# XP_020944105.1 (prelamin-A/C isoform X1) in Sus scrofa

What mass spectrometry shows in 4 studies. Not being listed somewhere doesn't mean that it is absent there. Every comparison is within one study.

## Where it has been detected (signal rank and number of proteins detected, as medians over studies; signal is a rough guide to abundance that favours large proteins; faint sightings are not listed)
muscle satellite cells: rank 24 of 2700 (1 study)
maxillary alveolar bone: rank 14 of 430 (1 study)
mandibular alveolar bone: rank 17 of 400 (1 study)
skeletal muscle: rank 96 of 1800 (2 studies, 90 to 100)
skeletal muscle (upper arm): rank 110 of 1600 (1 study)
skeletal muscle (thigh): rank 120 of 1700 (1 study)
heart: rank 120 of 1300 (2 studies, 110 to 130)
biceps femoris muscle: rank 120 of 910 (1 study)
triceps brachii muscle: rank 140 of 950 (1 study)

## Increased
skeletal muscle of domestic pigs; DMD exon 52 deletion vs wild type, younger than 1 week: 2.1-fold (n=4)
skeletal muscle of domestic pigs; DMD exon 52 deletion vs wild type, 4 months old: 2-fold (n=4)
skeletal muscle of domestic pigs; DMD exon 52 deletion vs wild type, older than 6 months: 2.9-fold (n=2)